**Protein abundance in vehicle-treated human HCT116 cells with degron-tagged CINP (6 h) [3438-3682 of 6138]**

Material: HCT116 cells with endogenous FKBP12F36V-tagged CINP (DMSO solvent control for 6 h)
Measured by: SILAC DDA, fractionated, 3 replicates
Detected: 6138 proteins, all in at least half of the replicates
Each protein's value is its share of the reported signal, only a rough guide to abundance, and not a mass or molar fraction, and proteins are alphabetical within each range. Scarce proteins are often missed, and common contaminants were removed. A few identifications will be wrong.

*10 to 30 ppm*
symbol	protein name
ABCB7	Iron-sulfur clusters transporter ABCB7, mitochondrial
ACTR10	Actin-related protein 10
ACTR8	Actin-related protein 8
ADA	Adenosine deaminase
ADAM17	Disintegrin and metalloproteinase domain-containing protein 17
ADAM9	Disintegrin and metalloproteinase domain-containing protein 9
ADGRE5	Adhesion G protein-coupled receptor E5
ADPGK	ADP-dependent glucokinase
AFG2B	ATPase family gene 2 protein homolog B
ALMS1	Centrosome-associated protein ALMS1
APPL1	DCC-interacting protein 13-alpha
ARID4B	AT-rich interactive domain-containing protein 4B
ARL6IP4	ADP-ribosylation factor-like protein 6-interacting protein 4
ASAP1	Arf-GAP with SH3 domain, ANK repeat and PH domain-containing protein 1
ASCC1	Activating signal cointegrator 1 complex subunit 1
ATG5	Autophagy protein 5
ATXN3	Ataxin-3
BCKDHA	2-oxoisovalerate dehydrogenase subunit alpha, mitochondrial
BOLA1	BolA-like protein 1
BOLA3	BolA-like protein 3
C17orf75	Protein Njmu-R1
CALCOCO2	Calcium-binding and coiled-coil domain-containing protein 2
CASP3	Caspase-3
CASP8	Caspase-8
CBX4	E3 SUMO-protein ligase CBX4
CCDC22	Coiled-coil domain-containing protein 22
CCDC25	Coiled-coil domain-containing protein 25
CCDC93	Coiled-coil domain-containing protein 93
CCND1	G1/S-specific cyclin-D1
CD151	CD151 antigen
CEBPB	CCAAT/enhancer-binding protein beta
CEP55	Centrosomal protein of 55 kDa
CHAF1A	Chromatin assembly factor 1 subunit A
CHAF1B	Chromatin assembly factor 1 subunit B
CHUK	Inhibitor of nuclear factor kappa-B kinase subunit alpha
CNOT2	CCR4-NOT transcription complex subunit 2
CNOT6	CCR4-NOT transcription complex subunit 6
COA6	Cytochrome c oxidase assembly factor 6 homolog
COMMD9	COMM domain-containing protein 9
COQ6	Ubiquinone biosynthesis monooxygenase COQ6, mitochondrial
CPSF4	Cleavage and polyadenylation specificity factor subunit 4
CRYZL1	Quinone oxidoreductase-like protein 1
CWC27	Spliceosome-associated protein CWC27 homolog
CXXC1	CXXC-type zinc finger protein 1
CYP4F11	Cytochrome P450 4F11
DCP1B	mRNA-decapping enzyme 1B
DCTN3	Dynactin subunit 3
DDA1	DET1- and DDB1-associated protein 1
DGCR8	Microprocessor complex subunit DGCR8
DHX33	ATP-dependent RNA helicase DHX33
DHX36	ATP-dependent DNA/RNA helicase DHX36
DHX57	Putative ATP-dependent RNA helicase DHX57
DNAJB12	DnaJ homolog subfamily B member 12
DOCK6	Dedicator of cytokinesis protein 6
DPCD	Protein DPCD
DTD1	D-aminoacyl-tRNA deacylase 1
DUSP9	Dual specificity protein phosphatase 9
DVL2	Segment polarity protein dishevelled homolog DVL-2
EED	Polycomb protein EED
EIF2AK4	eIF-2-alpha kinase GCN2
EIF4E2	Eukaryotic translation initiation factor 4E type 2
EIPR1	EARP and GARP complex-interacting protein 1
EMC7	Endoplasmic reticulum membrane protein complex subunit 7
EP400	E1A-binding protein p400
ESPN	Espin
ETFDH	Electron transfer flavoprotein-ubiquinone oxidoreductase, mitochondrial
EXOC2	Exocyst complex component 2
FHOD1	FH1/FH2 domain-containing protein 1
FKBP1A	Peptidyl-prolyl cis-trans isomerase FKBP1A
FRG1	Protein FRG1
GATB	Glutamyl-tRNA(Gln) amidotransferase subunit B, mitochondrial
GCSH	Glycine cleavage system H protein, mitochondrial
GINS3	DNA replication complex GINS protein PSF3
GM2A	Ganglioside GM2 activator
GNE	Bifunctional UDP-N-acetylglucosamine 2-epimerase/N-acetylmannosamine kinase
GOLM2	Protein GOLM2
GOSR1	Golgi SNAP receptor complex member 1
GPATCH8	G patch domain-containing protein 8
GSTT2B/GSTT2	Glutathione S-transferase theta-2B
GSTZ1	Maleylacetoacetate isomerase
GTF3C3	General transcription factor 3C polypeptide 3
GTPBP8	GTP-binding protein 8
H7C417	CRAL-TRIO domain-containing protein
HAUS5	HAUS augmin-like complex subunit 5
HAUS6	HAUS augmin-like complex subunit 6
HEXA	Beta-hexosaminidase subunit alpha
HMCES	Abasic site processing protein HMCES
HMMR	Hyaluronan mediated motility receptor
HSPE1-MOB4	10 kDa heat shock protein, mitochondrial
IBTK	Inhibitor of Bruton tyrosine kinase
IFITM3	Interferon-induced transmembrane protein 3
INTS8	Integrator complex subunit 8
IREB2	Iron-responsive element-binding protein 2
IRF2BP1	Interferon regulatory factor 2-binding protein 1
ISOC2	Isochorismatase domain-containing protein 2
ITPR2	Inositol 1,4,5-trisphosphate-gated calcium channel ITPR2
ITSN2	Intersectin-2
KATNAL1	Katanin p60 ATPase-containing subunit A-like 1
KIAA2013	Uncharacterized protein KIAA2013
KIF22	Kinesin-like protein KIF22
KLF5	Krueppel-like factor 5
L1CAM	Neural cell adhesion molecule L1
LAMB2	Laminin subunit beta-2
LIMD1	LIM domain-containing protein 1
LPCAT3	Lysophospholipid acyltransferase 5
LYRM1	LYR motif-containing protein 1
MAGT1	Dolichyl-diphosphooligosaccharide--protein glycosyltransferase subunit MAGT1
MAN2A1	Alpha-mannosidase 2
MAP2K7	Dual specificity mitogen-activated protein kinase kinase 7
MAX	Protein max
MBD3	Methyl-CpG-binding domain protein 3
MED15	Mediator of RNA polymerase II transcription subunit 15
MED8	Mediator of RNA polymerase II transcription subunit 8
METTL1	tRNA (guanine-N(7)-)-methyltransferase
MFN2	Mitofusin-2
MICA	MHC class I polypeptide-related sequence A
MIX23	Protein MIX23
MNAT1	CDK-activating kinase assembly factor MAT1
MRPL18	Large ribosomal subunit protein uL18m
MT-CO3	Cytochrome c oxidase subunit 3
MT2A/MT1M/MT1X/…	Metallothionein-2
MVK	Mevalonate kinase
NAA20	N-alpha-acetyltransferase 20
NCK1	SH2/SH3 adapter protein NCK1
NCSTN	Nicastrin
NDUFA2	NADH dehydrogenase [ubiquinone] 1 alpha subcomplex subunit 2
NDUFS7	NADH dehydrogenase [ubiquinone] iron-sulfur protein 7, mitochondrial
NECTIN3	Nectin-3
NEDD1	Protein NEDD1
NIN	Ninein
NKAP	NF-kappa-B-activating protein
NKTR	NK-tumor recognition protein
NSD3	Histone-lysine N-methyltransferase NSD3
NUCKS1	Nuclear ubiquitous casein and cyclin-dependent kinase substrate 1
NUDT15	Nucleotide triphosphate diphosphatase NUDT15
OAS3	2'-5'-oligoadenylate synthase 3
OSTF1	Osteoclast-stimulating factor 1
PAK1IP1	p21-activated protein kinase-interacting protein 1
PAPSS2	Bifunctional 3'-phosphoadenosine 5'-phosphosulfate synthase 2
PARD6B	Partitioning defective 6 homolog beta
PATJ	InaD-like protein
PBXIP1	Pre-B-cell leukemia transcription factor-interacting protein 1
PEA15	Astrocytic phosphoprotein PEA-15
PFDN4	Prefoldin subunit 4
PHC3	Polyhomeotic-like protein 3
PHF23	PHD finger protein 23
PHLDB3	Pleckstrin homology-like domain family B member 3
PIGS	GPI-anchor transamidase component PIGS
PIK3R2	Phosphatidylinositol 3-kinase regulatory subunit beta
PIP5K1A	Phosphatidylinositol 4-phosphate 5-kinase type-1 alpha
PLEKHA1	Pleckstrin homology domain-containing family A member 1
PLIN2	Perilipin-2
PLK1	Serine/threonine-protein kinase PLK1
PMVK	Phosphomevalonate kinase
PPOX	Protoporphyrinogen oxidase
PPP1R12C	Protein phosphatase 1 regulatory subunit 12C
PPP1R16A	Protein phosphatase 1 regulatory subunit 16A
PPP1R21	Protein phosphatase 1 regulatory subunit 21
PPP2R1B	Serine/threonine-protein phosphatase 2A 65 kDa regulatory subunit A beta isoform
PRC1	Protein regulator of cytokinesis 1
PRKCD	Protein kinase C delta type
PROCR	Endothelial protein C receptor
PROSER2	Proline and serine-rich protein 2
PRR14L	Protein PRR14L
PUSL1	tRNA pseudouridine synthase-like 1
RAB25	Ras-related protein Rab-25
RAB31	Ras-related protein Rab-31
RAB5B	Ras-related protein Rab-5B
RABGGTB	Geranylgeranyl transferase type-2 subunit beta
RBM7	RNA-binding protein 7
RCC1L	RCC1-like G exchanging factor-like protein
RHOT1	Mitochondrial Rho GTPase 1
RPP14	Ribonuclease P protein subunit p14
RPP40	Ribonuclease P protein subunit p40
RSBN1L	Lysine-specific demethylase RSBN1L
RTF2	Replication termination factor 2
SACS	Sacsin
SCARB2	Lysosome membrane protein 2
SDC4	Syndecan-4
SGSH	N-sulphoglucosamine sulphohydrolase
SIN3B	Paired amphipathic helix protein Sin3b
SIRT6	NAD-dependent protein deacylase sirtuin-6
SLC25A12	Electrogenic aspartate/glutamate antiporter SLC25A12, mitochondrial
SLC25A20	Mitochondrial carnitine/acylcarnitine carrier protein
SLC4A7	Sodium bicarbonate cotransporter 3
SLFN5	Schlafen family member 5
SLK	STE20-like serine/threonine-protein kinase
SMAD4	Mothers against decapentaplegic homolog 4
SMAP	Small acidic protein
SMC6	Structural maintenance of chromosomes protein 6
SMYD5	Protein-lysine N-trimethyltransferase SMYD5
SNAP29	Synaptosomal-associated protein 29
SPCS3	Signal peptidase complex subunit 3
SPRY4	Protein sprouty homolog 4
SPTY2D1	Protein SPT2 homolog
STRN4	Striatin-4
STX4	Syntaxin-4
STX5	Syntaxin-5
SYF2	Pre-mRNA-splicing factor SYF2
TAF2	Transcription initiation factor TFIID subunit 2
TASOR2	Protein TASOR 2
TAX1BP3	Tax1-binding protein 3
TCF7L2	Transcription factor 7-like 2
THG1L	Probable tRNA(His) guanylyltransferase
TIMM21	Mitochondrial import inner membrane translocase subunit Tim21
TLK2	Serine/threonine-protein kinase tousled-like 2
TMCO1	Calcium load-activated calcium channel
TMED1	Transmembrane emp24 domain-containing protein 1
TMEM126A	Transmembrane protein 126A
TMEM41B	Transmembrane protein 41B
TMF1	TATA element modulatory factor
TMSB15B/TMSB15A	Thymosin beta-15B
TMUB1	Transmembrane and ubiquitin-like domain-containing protein 1
TNPO2	Transportin-2
TOP3A	DNA topoisomerase 3-alpha
TRIM56	E3 ubiquitin-protein ligase TRIM56
TRMT61A	tRNA (adenine(58)-N(1))-methyltransferase catalytic subunit TRMT61A
TSEN34	tRNA-splicing endonuclease subunit Sen34
TSPO	Translocator protein
TTI2	TELO2-interacting protein 2
TUBGCP2	Gamma-tubulin complex component 2
TWNK	Twinkle mtDNA helicase
UBE2A	Ubiquitin-conjugating enzyme E2 A
UBE2G2	Ubiquitin-conjugating enzyme E2 G2
UBR1	E3 ubiquitin-protein ligase UBR1
UBR7	Putative E3 ubiquitin-protein ligase UBR7
UBXN6	UBX domain-containing protein 6
UHRF2	E3 ubiquitin-protein ligase UHRF2
UQCC1	Ubiquinol-cytochrome c reductase complex assembly factor 1
USP3	Ubiquitin carboxyl-terminal hydrolase 3
USP48	Ubiquitin carboxyl-terminal hydrolase 48
VPS13C	Intermembrane lipid transfer protein VPS13C
VPS33A	Vacuolar protein sorting-associated protein 33A
VPS33B	Vacuolar protein sorting-associated protein 33B
WASHC5	WASH complex subunit 5
WTAP	Pre-mRNA-splicing regulator WTAP
XRCC4	DNA repair protein XRCC4
YJU2	Splicing factor YJU2
ZBTB21	Zinc finger and BTB domain-containing protein 21
ZNF148	Zinc finger protein 148
ZNF28/ZNF468/ZNF765/…	Zinc finger protein 28
ZNF281	Zinc finger protein 281
ZNF598	E3 ubiquitin-protein ligase ZNF598
ZNF629	Zinc finger protein 629
ZNF687	Zinc finger protein 687